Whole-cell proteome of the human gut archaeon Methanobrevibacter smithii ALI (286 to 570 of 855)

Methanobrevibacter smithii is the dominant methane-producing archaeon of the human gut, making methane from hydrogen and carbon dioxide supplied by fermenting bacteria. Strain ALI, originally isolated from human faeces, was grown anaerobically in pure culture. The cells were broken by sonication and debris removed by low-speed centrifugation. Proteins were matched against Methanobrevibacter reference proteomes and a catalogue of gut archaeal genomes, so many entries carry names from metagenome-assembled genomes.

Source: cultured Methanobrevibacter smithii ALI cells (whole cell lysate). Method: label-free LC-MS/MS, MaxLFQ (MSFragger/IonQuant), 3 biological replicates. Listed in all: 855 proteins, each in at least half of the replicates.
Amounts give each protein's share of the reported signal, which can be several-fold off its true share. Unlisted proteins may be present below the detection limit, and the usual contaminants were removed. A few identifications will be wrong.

Orotate phosphoribosyltransferase (pyrE) [A0A2H4U7C7]: 0.063%; NAD(P)H-dependent FMN reductase (Multimeric flavodoxin) (Msm_0267) [A5UJU4]: 0.063%; Pyruvate carboxylase subunit A (GUT_GENOME047914_00279): 0.062%; Quinolinate synthase (nadA) [A0A2H4U504]: 0.062%; Adenylosuccinate lyase (BK798_07925) [A0A2H4U8B6]: 0.062%; Tungsten formylmethanofuran dehydrogenase, subunit E, FwdE (METSMIALI_01336) [B9AG35]: 0.062%; Pleiotropic regulatory protein DegT (PLP-dependent) (Msm_1536) [A5UNG3]: 0.062%; Imidazole glycerol phosphate synthase subunit HisF (hisF) [A5UMZ1]: 0.062%; Thioredoxin (BK798_06165) [A0A2H4U7E7]: 0.061%; Protein translation factor SUI1 homolog (BK798_05745) [A0A2H4U763]: 0.061%; Alanine--tRNA ligase (alaS) [A5UKU6]: 0.061%; DNA-directed RNA polymerase subunit Rpo1N (rpo1N) [A0A2H4U7N4]: 0.06%; dTDP-4-dehydrorhamnose 3,5-epimerase (BK798_08730) [A0A2H4U8Q9]: 0.06%; Cytidylate kinase (cmk) [A5UL61]: 0.06%; Cysteine synthase A (BK798_02845) [A0A2H4U5L1]: 0.06%; Phosphoglucosamine mutase (BK798_00815) [A0A2H4U4M1]: 0.06%; Transcription initiation factor IIB (tfb) [A5UKA1]: 0.06%; CR-type domain-containing protein (BK798_02905) [A0A2H4U5M7]: 0.06%; 3-dehydroquinate synthase (GUT_GENOME048694_01142): 0.059%; ATP-dependent RecD-like DNA helicase (GUT_GENOME170527_01706): 0.059%; Triosephosphate isomerase (tpiA) [A5ULP6]: 0.058%; tRNA-splicing ligase RtcB (GUT_GENOME061502_00348): 0.058%; 2-ketoisovalerate ferredoxin oxidoreductase (BK798_01250) [A0A2H4U4T9]: 0.058%; 5,10-methenyltetrahydromethanopterin hydrogenase cofactor biosynthesis protein HmdC (BK798_01195) [A0A2H4U4T4]: 0.058%; Cysteine--tRNA ligase (cysS) [A5UJU5]: 0.058%; 30S ribosomal protein S19 (GUT_GENOME011061_00431): 0.057%; Amidophosphoribosyltransferase (GUT_GENOME062449_01250): 0.057%; Methyltransferase (BK798_05185) [A0A2H4U6X9]: 0.057%.
hypothetical protein (GUT_GENOME020722_01275): 0.057%; Translation initiation factor 2 subunit gamma (eif2g) [A0A2H4U5U3]: 0.057%; hypothetical protein (GUT_GENOME048336_01189): 0.056%; Glutamine--fructose-6-phosphate aminotransferase [isomerizing] (glmS) [A0A2H4U6U3]: 0.055%; Biotin--[acetyl-CoA-carboxylase] ligase (BK798_05805) [A0A2H4U771]: 0.055%; Glucosamine:fructose-6-phosphate aminotransferase (Isomerizing), AgaS (Msm_0872) [A5ULJ9]: 0.055%; Exosome complex component Rrp41 (GUT_GENOME258407_01600): 0.055%; Putative methylthioribose-1-phosphate isomerase (Msm_0804) [A5ULD1]: 0.055%; DNA-directed RNA polymerase subunit beta (BK798_06655) [A0A2H4U7M1]: 0.055%; 2,3-bisphosphoglycerate-independent phosphoglycerate mutase (apgM) [A5UKY4]: 0.054%; 3-octaprenyl-4-hydroxybenzoate carboxy-lyase, UbiD (Msm_1286) [A5UMR3]: 0.054%; hypothetical protein (GUT_GENOME061699_00535): 0.054%; Aspartate aminotransferase (BK798_01005) [A0A2H4U4P8]: 0.054%; Translation initiation factor 2 subunit alpha (GUT_GENOME197537_00891): 0.054%; Flavodoxin (BK798_06290) [A0A2H4U7H2]: 0.053%; Sugar kinase (Ribokinase/pfkB superfamily) (Msm_0307) [A5UJY4]: 0.053%; Probable translation initiation factor IF-2 (infB) [A5UJM9]: 0.053%; hypothetical protein (GUT_GENOME090436_01249): 0.053%; Large ribosomal subunit protein uL4 (rpl4) [A5UL88]: 0.053%; UPF0179 protein Msm_0285 (Msm_0285) [A5UJW2]: 0.052%; Isoleucine--tRNA ligase (ileS) [R7PV07]: 0.052%; Inosine-5'-monophosphate dehydrogenase (GUT_GENOME148517_01504): 0.052%; Thioredoxin-disulfide reductase (BK798_02385) [A0A2H4U5G2]: 0.052%; Orotidine 5'-phosphate decarboxylase (BK798_04770) [A0A2H4U6P7]: 0.052%; hypothetical protein (GUT_GENOME048728_00020): 0.052%; Phosphoribosylaminoimidazole-succinocarboxamide synthase (purC) [R7PUV4]: 0.051%; Amidophosphoribosyltransferase (GUT_GENOME006755_00559): 0.051%; DNA-directed RNA polymerase (BK798_06660) [A0A2H4U7M4]: 0.051%.
Predicted regulatory protein, amino acid-binding ACT domain family (Msm_1713) [A5UNZ0]: 0.051%; Hydrogenase expression/formation protein HypE (BK798_05285) [A0A2H4U6X7]: 0.051%; Transcriptional regulator (BK798_05250) [A0A2H4U704]: 0.051%; DNA-directed RNA polymerase subunit Rpo1C (rpo1C) [A0A2H4U7M9]: 0.051%; Fumarate reductase/succinate dehydrogenase flavoprotein, TfrA (Msm_1258) [A5UMN5]: 0.051%; 3-isopropylmalate dehydratase large subunit (leuC) [A0A2H4U4E1]: 0.051%; Uncharacterized protein (Msm_1456) [A5UN83]: 0.05%; Acetylornithine aminotransferase (argD) [A0A2H4U488]: 0.05%; Serine--tRNA ligase (GUT_GENOME218743_00154): 0.05%; phosphoglycerate mutase (2,3-diphosphoglycerate-independent) (BN522_00660) [R7PVL5]: 0.049%; ATPase BadF/BadG/BcrA/BcrD type domain-containing protein (BK798_06025) [A0A2H4U7B2]: 0.049%; dITP/XTP pyrophosphatase (BK798_08155) [A0A2H4U8E2]: 0.049%; Protein BK798_06310 (BK798_06310) [A0A2H4U7K0]: 0.049%; Galactowaldenase (BK798_04605) [A0A2H4U6J9]: 0.049%; Nucleic acid-binding domain protein (METSMIALI_01275) [B9AFX5]: 0.049%; DNA-binding protein Msm_0708 (Msm_0708) [A5UL35]: 0.049%; Short chain isoprenyl diphosphate synthase (GUT_GENOME047914_00524): 0.048%; 2-C-methyl-D-erythritol 4-phosphate cytidylyltransferase (ispD) [D2ZMH9]: 0.048%; Riboflavin kinase (ribK) [B9AFP3]: 0.048%; Exosome complex component Rrp42 (rrp42) [A5UJR8]: 0.048%; Bifunctional protein HldE (GUT_GENOME048279_01124): 0.048%; Thymidylate synthase (BK798_04450) [A0A2H4U6I7]: 0.048%; GMP synthase [glutamine-hydrolyzing] subunit A (guaAA) [A5UK20]: 0.048%; Fumarate reductase, iron-sulfur protein (Msm_0393) [A5UK70]: 0.048%; Phenylacetate--CoA ligase (BK798_02135) [A0A2H4U589]: 0.048%; Nitroreductase (BK798_01850) [A0A2H4U574]: 0.047%; Coenzyme F420-reducing hydrogenase, FrhD protein (BK798_07770) [A0A2H4U875]: 0.047%; Phosphoribosylformylglycinamidine cyclo-ligase (purM) [A5UM16]: 0.047%.
Bifunctional protein GlmU (GUT_GENOME159741_00442): 0.047%; L-threonine 3-dehydrogenase (GUT_GENOME076374_00154): 0.047%; ABC transporter substrate-binding protein (BK798_06010) [A0A2H4U7B0]: 0.046%; glycine--tRNA ligase (Msm_0403) [A5UK80]: 0.046%; Glutamate N-acetyltransferase (GUT_GENOME164142_00502): 0.046%; Cobalamin biosynthesis protein N, CobN (Msm_1117) [A5UM94]: 0.046%; hypothetical protein (GUT_GENOME121298_00690): 0.045%; DNA repair and recombination protein RadA (radA) [A5UMW0]: 0.045%; Lysine--tRNA ligase (lysS) [A0A2H4U4B6]: 0.045%; 4-hydroxy-tetrahydrodipicolinate synthase (dapA) [A5ULF8]: 0.045%; ATP-dependent DNA helicase Hel308 (GUT_GENOME109037_00147): 0.045%; 5'-deoxyadenosine deaminase (dadD) [A5UMN6]: 0.045%; Glutamyl-tRNA(Gln) amidotransferase subunit A (gatA) [A5UMN0]: 0.045%; Vitamin B12 import ATP-binding protein BtuD (GUT_GENOME090886_01219): 0.044%; Glutamate--tRNA ligase (GUT_GENOME134692_01000): 0.044%; 2-oxoglutarate synthase subunit alpha (BK798_06765) [A0A2H4U7P7]: 0.044%; Tetrahydromethanopterin S-methyltransferase subunit C (GUT_GENOME041810_01385): 0.044%; 4-phosphopantoate--beta-alanine ligase (GUT_GENOME135886_01274): 0.044%; hypothetical protein (GUT_GENOME061699_01535): 0.044%; 3-methyl-2-oxobutanoate dehydrogenase subunit VorB (BK798_02415) [A0A2H4U5E1]: 0.044%; Adhesin-like protein (Msm_1116) [A5UM93]: 0.043%; (5-formylfuran-3-yl)methyl phosphate synthase (mfnB) [A0A2H4U6M9]: 0.043%; O-acetylhomoserine aminocarboxypropyltransferase (BK798_03355) [A0A2H4U5Y0]: 0.043%; Tyrosine--tRNA ligase (GUT_GENOME196730_00219): 0.043%; Cys-rich peptide, TIGR04165 family (BK798_04820) [A0A2H4U6Q4]: 0.043%; DUF2264 domain-containing protein (Msm_1302) [A5UMS9]: 0.042%; Geranylgeranylglyceryl phosphate synthase (METSMIF1_03492) [D2ZRK8]: 0.042%; Cyclic 2,3-diphosphoglycerate synthetase (GUT_GENOME118556_01032): 0.042%.
hypothetical protein (GUT_GENOME279910_01446): 0.042%; IMP cyclohydrolase (purO) [A5ULV3]: 0.042%; Archaeal glutamate synthase (BK798_02230) [A0A2H4U5E8]: 0.042%; Carbamoyl-phosphate synthase small chain (GUT_GENOME246722_00155): 0.041%; Precorrin-3 methylase, CbiF (Msm_0101) [A5UJC8]: 0.041%; A-type ATP synthase subunit D (atpD) [A5UKB0]: 0.041%; Anthranilate synthase component 1 (Msm_1146) [A5UMC3]: 0.041%; CBS domain-containing protein (BK798_07665) [A0A2H4U879]: 0.041%; hypothetical protein (GUT_GENOME052135_00855): 0.041%; 2-isopropylmalate synthase (GUT_GENOME103991_00663): 0.041%; Homoaconitate hydratase (aksA) [A0A2H4U4E0]: 0.041%; Aspartate carbamoyltransferase regulatory chain (pyrI) [A5ULI9]: 0.041%; Diaminopimelate epimerase (dapF) [B9AG14]: 0.04%; hypothetical protein (GUT_GENOME057306_00207): 0.04%; DUF366 domain-containing protein (BK798_07435) [A0A2H4U820]: 0.04%; hypothetical protein (GUT_GENOME143272_01188): 0.04%; Exosome complex component Rrp4 (rrp4) [B9ACR6]: 0.04%; Aspartokinase (BK798_06135) [A0A2H4U7D7]: 0.04%; Phosphoribosylformylglycinamidine synthase subunit PurS (purS) [A0A2H4U6T7]: 0.039%; 3-hydroxyacyl-CoA dehydrogenase, FadB (Msm_0965) [A5ULU2]: 0.039%; hypothetical protein (GUT_GENOME159774_01364): 0.039%; DNA double-strand break repair Rad50 ATPase (rad50) [A5UJE7]: 0.039%; Predicted metal-binding protein (Msm_0050) [A5UJ77]: 0.039%; N-acetyl-gamma-glutamyl-phosphate reductase (argC) [A0A2H4U7H1]: 0.039%; Succinate--CoA ligase (sucC) [A0A2H4U7M7]: 0.038%; Peptidyl-tRNA hydrolase (GUT_GENOME091638_01013): 0.038%; Glutamate-1-semialdehyde 2,1-aminomutase (hemL) [A0A2H4U8I3]: 0.038%; 2-succinylbenzoate--CoA ligase (GUT_GENOME190363_01643): 0.038%.
Phenylalanine--tRNA ligase beta subunit (pheT) [A5UJV4]: 0.038%; UTP--glucose-1-phosphate uridylyltransferase (galU) [B9ADP6]: 0.038%; DNA-directed RNA polymerase subunit Rpo10 (rpo10) [A0A2H4U733]: 0.038%; Uridylate kinase (pyrH) [A5UK92]: 0.037%; Tryptophan synthase alpha chain (trpA) [D2ZP93]: 0.037%; tRNA pseudouridine synthase Pus10 (pus10) [A0A2H4U496]: 0.037%; Adhesin-like protein (Msm_1590) [A5UNL7]: 0.037%; Aconitase X catalytic domain-containing protein (Msm_1192) [A5UMG9]: 0.037%; Molybdenum cofactor biosynthesis protein (BK798_06075) [A0A2H4U7C2]: 0.037%; Phenylalanine--tRNA ligase alpha subunit (pheS) [A0A2H4U715]: 0.037%; hypothetical protein (GUT_GENOME002944_00001): 0.037%; Adhesin-like protein (Msm_1585) [A5UNL2]: 0.037%; Valine--tRNA ligase (valS) [B9ACM6]: 0.037%; Indolepyruvate oxidoreductase subunit IorA (GUT_GENOME160586_00551): 0.037%; 4-hydroxy-tetrahydrodipicolinate synthase (GUT_GENOME143270_00930): 0.036%; Energy-converting hydrogenase B, subunit K, EhbK (Msm_1066) [A5UM43]: 0.036%; hypothetical protein (GUT_GENOME174811_00715): 0.036%; hypothetical protein (GUT_GENOME011061_01217): 0.036%; Zc3h12a-like ribonuclease (BK798_02160) [A0A2H4U5A3]: 0.036%; Probable tRNA pseudouridine synthase D (truD) [A0A2H4U8A5]: 0.036%; Pyridine nucleotide-disulfide oxidoreductase (BK798_03915) [A0A2H4U6A5]: 0.036%; UPF0284 protein BK798_08175 (BK798_08175) [A0A2H4U8G8]: 0.036%; ABC transporter ATP-binding protein (BK798_04625) [A0A2H4U6K4]: 0.035%; UPF0288 protein Msm_0813 (Msm_0813) [A5ULE0]: 0.035%; Hypoxanthine/guanine phosphoribosyltransferase (GUT_GENOME159990_01122): 0.035%; Small ribosomal subunit protein uS17 (rps17) [A0A2H4U758]: 0.035%; UDP-N-acetyl-D-mannosamine dehydrogenase (Msm_1303) [A5UMT0]: 0.035%; Adhesin-like protein (Msm_1306) [A5UMT3]: 0.035%.
hypothetical protein (GUT_GENOME090306_01496): 0.035%; Uncharacterized protein (BK798_07745) [A0A2H4U872]: 0.035%; hypothetical protein (GUT_GENOME170537_00586): 0.034%; hypothetical protein (GUT_GENOME014139_00190): 0.034%; Iron-sulfur flavoprotein (GUT_GENOME237054_00099): 0.034%; Indole-3-glycerol phosphate synthase (trpC) [A5UMC0]: 0.034%; Imidazoleglycerol-phosphate dehydratase (GUT_GENOME235622_00715): 0.034%; F420-non-reducing hydrogenase subunit A (GUT_GENOME203551_00441): 0.034%; Acetolactate synthase small subunit (BK798_08295) [A0A2H4U8H4]: 0.034%; Pyridine nucleotide-disulfide oxidoreductase (BK798_00870) [A0A2H4U4L9]: 0.034%; Coenzyme F390 synthetase (Msm_1714) [A5UNZ1]: 0.033%; TIGR00300 family protein (BK798_06495) [A0A2H4U7I4]: 0.033%; hypothetical protein (GUT_GENOME160484_00531): 0.033%; Glutamyl-tRNA(Gln) amidotransferase subunit E (gatE) [A5UK12]: 0.033%; Phenylalanine--tRNA ligase beta subunit (GUT_GENOME183496_01073): 0.033%; hypothetical protein (GUT_GENOME257036_01241): 0.033%; Polymorphic outer membrane protein repeat (3 repeats) (METSMIF1_03422) [D2ZRD9]: 0.033%; hypothetical protein (GUT_GENOME143267_01805): 0.033%; Proteasome-activating nucleotidase (pan) [A0A2H4U8W2]: 0.033%; hypothetical protein (GUT_GENOME192598_01480): 0.032%; DUF1611 domain-containing protein (BK798_02045) [A0A2H4U579]: 0.032%; Methylcobalamin:coenzyme M methyltransferase, MtaA (Msm_0518) [A5UKJ5]: 0.032%; Deoxyuridine 5'-triphosphate nucleotidohydrolase (BK798_00630) [A0A2H4U4I2]: 0.032%; hypothetical protein (GUT_GENOME161287_00612): 0.032%; dTDP-4-dehydrorhamnose reductase (BK798_08710) [A0A2H4U8S3]: 0.032%; L-aspartate dehydrogenase (nadX) [A5UKE1]: 0.032%; Adhesin-like protein (Msm_1305) [A5UMT2]: 0.032%; tRNA-guanine(15) transglycosylase (tgtA) [B9ADT1]: 0.032%.
Aspartate carbamoyltransferase catalytic subunit (pyrB) [A5UMP0]: 0.032%; Aminotransferase (Msm_0788) [A5ULB5]: 0.032%; Glutamate--tRNA ligase (GUT_GENOME186805_01276): 0.031%; DNA primase DnaG (dnaG) [A5UKA4]: 0.031%; Bifunctional protein GlmU (GUT_GENOME163187_00273): 0.031%; Glutamyl-tRNA(Gln) amidotransferase subunit D (gatD) [A5UK11]: 0.031%; Riboflavin synthase (BK798_04745) [A0A2H4U6P4]: 0.031%; Uncharacterized protein (Msm_0799) [A5ULC6]: 0.031%; Ubiquinone/menaquinone biosynthesis C-methyltransferase UbiE (GUT_GENOME104260_00036): 0.031%; Exosome complex component Csl4 (GUT_GENOME162514_01096): 0.031%; DUF202 domain-containing protein (BK798_03175) [A0A2H4U5T3]: 0.031%; UPF0145 protein BK798_01795 (BK798_01795) [A0A2H4U531]: 0.031%; Polymorphic outer membrane protein repeat (3 repeats) (METSMIALI_01038) [B9AF94]: 0.031%; 3-deoxy-manno-octulosonate cytidylyltransferase (GUT_GENOME164142_00780): 0.031%; Dinitrogenase iron-molybdenum cofactor biosynthesis protein (BK798_00730) [A0A2H4U4L4]: 0.031%; Hydrogenase maturation factor HypA (hypA) [A0A2H4U633]: 0.03%; hypothetical protein (GUT_GENOME043902_01504): 0.03%; Phosphomethylpyrimidine synthase (GUT_GENOME043902_01098): 0.03%; Beta-ribofuranosylaminobenzene 5'-phosphate synthase (GUT_GENOME234367_00565): 0.03%; hypothetical protein (GUT_GENOME064289_00196): 0.03%; 2-oxoglutarate synthase subunit KorB (GUT_GENOME006755_00894): 0.03%; Type 2 DNA topoisomerase 6 subunit A (GUT_GENOME005651_00162): 0.03%; Energy-converting hydrogenase B, subunit N, EhbN (Msm_1063) [A5UM40]: 0.029%; Histidine--tRNA ligase (hisS) [A0A2H4U8E9]: 0.029%; Type 2 DNA topoisomerase 6 subunit B (top6B) [A0A2H4U7Q9]: 0.029%; Dihydropteroate synthase (BK798_01270) [A0A2H4U4U9]: 0.029%; Methanogenesis marker 5 protein (BK798_06030) [A0A2H4U7B5]: 0.029%; hypothetical protein (GUT_GENOME004870_01393): 0.028%.
Iron dependent transcriptional regulator (Fe2+-binding) (Msm_0218) [A5UJP5]: 0.028%; Replication factor C small subunit (rfcS) [A5UMF3]: 0.028%; Endonuclease III (nth) [B9ACM8]: 0.028%; GTP cyclohydrolase III (gch3) [A5ULV0]: 0.028%; Nucleoside triphosphatase NudI (GUT_GENOME019331_00579): 0.027%; CRISPR system Cms protein Csm2 (BK798_04415) [A0A2H4U6H4]: 0.027%; Formate dehydrogenase subunit alpha (BK798_00320) [A0A2H4U4C0]: 0.027%; hypothetical protein (GUT_GENOME094216_01549): 0.027%; Chorismate pyruvate-lyase (GUT_GENOME076374_00908): 0.027%; UTP--glucose-1-phosphate uridylyltransferase (Msm_1604) [A5UNN1]: 0.027%; Selenocysteine synthase, SelA (Msm_0767) [A5UL94]: 0.027%; hypothetical protein (GUT_GENOME260499_00399): 0.026%; Fumarate hydratase alpha subunit (BN522_00305) [R7PV50]: 0.026%; hypothetical protein (GUT_GENOME185225_00827): 0.026%; DUF2120 domain-containing protein (Msm_1034) [A5UM11]: 0.026%; Signal recognition particle 54 kDa protein (srp54) [B9AG02]: 0.026%; Arsenic-transporting ATPase (BK798_08030) [A0A2H4U8D9]: 0.026%; Minor teichoic acid biosynthesis protein GgaB (BN522_00028) [R7PUW7]: 0.025%; ATP phosphoribosyltransferase (GUT_GENOME052138_00899): 0.025%; hypothetical protein (GUT_GENOME090367_00734): 0.025%; Polyferredoxin protein MvhB (GUT_GENOME018608_00255): 0.025%; Phosphoribosylformylglycinamidine synthase subunit PurQ (GUT_GENOME062449_01272): 0.025%; Ribonuclease J (GUT_GENOME161287_00352): 0.025%; Adhesin-like protein (Msm_0052) [A5UJ79]: 0.025%; Ribonuclease J (rnj) [A0A2H4U721]: 0.025%; Single-stranded-DNA-specific exonuclease RecJ (Msm_1193) [A5UMH0]: 0.025%; Zinc metalloprotease TldD (GUT_GENOME143261_00982): 0.025%; hypothetical protein (GUT_GENOME012531_01149): 0.024%.
Coenzyme F420-reducing hydrogenase, beta subunit (Msm_0135) [A5UJG2]: 0.024%; putative homocitrate synthase AksA (GUT_GENOME088396_00992): 0.024%; DNA helicase (METSMIF1_03490) [D2ZRK6]: 0.024%; DNA double-strand break repair protein Mre11 (mre11) [A5UJE8]: 0.024%; Prefoldin subunit beta (pfdB) [A5UNR1]: 0.024%; PHP domain-containing protein (BK798_03840) [A0A2H4U657]: 0.024%; Chorismate synthase (aroC) [A5UNA1]: 0.024%; Tetrahydromethanopterin S-methyltransferase subunit H (BK798_00920) [A0A2H4U4P2]: 0.024%; GTP-binding protein (METSMIALI_01372) [B9AG70]: 0.024%; Protein translocase subunit SecY (secY) [A0A2H4U773]: 0.024%; AsnC family transcriptional regulator (BK798_07310) [A0A2H4U7Z6]: 0.024%; Formate dehydrogenase, beta subunit, FdhB (Msm_1405) [A5UN32]: 0.023%; Tyramine--L-glutamate ligase (GUT_GENOME066684_00429): 0.023%; (R)-citramalate synthase CimA (GUT_GENOME283665_02325): 0.023%; hypothetical protein (GUT_GENOME012603_00569): 0.023%; dCTP deaminase, dUMP-forming (dcd) [A5UK79]: 0.023%; Anthranilate phosphoribosyltransferase (trpD) [A5UMC1]: 0.023%; hypothetical protein (GUT_GENOME172482_00534): 0.023%; hypothetical protein (GUT_GENOME103665_01203): 0.023%; DNA-binding protein MutS2 (GUT_GENOME103408_00131): 0.023%; hypothetical protein (GUT_GENOME143185_00639): 0.023%; 3-phosphoshikimate 1-carboxyvinyltransferase (GUT_GENOME162009_01329): 0.023%; hypothetical protein (GUT_GENOME174811_01330): 0.022%; Lactaldehyde dehydrogenase (Msm_0467) [A5UKE4]: 0.022%; Phosphoglycerate kinase (pgk) [A5ULP5]: 0.022%; hypothetical protein (GUT_GENOME267332_00917): 0.022%; 3-hydroxy-3-methylglutaryl coenzyme A reductase (BK798_03100) [A0A2H4U5S5]: 0.022%; Bacterial Pleckstrin homology domain-containing protein (BK798_00480) [A0A2H4U4F5]: 0.022%.
sulfopyruvate decarboxylase (BK798_03755) [A0A2H4U680]: 0.022%; 6,7-dimethyl-8-ribityllumazine synthase (ribH) [A5UMS3]: 0.022%; Uncharacterized Zn-finger protein (Msm_0846) [A5ULH3]: 0.021%; V-type ATP synthase subunit F (atpF) [A0A2H4U552]: 0.021%; Phosphoribosyl-ATP pyrophosphatase (GUT_GENOME041778_00381): 0.021%.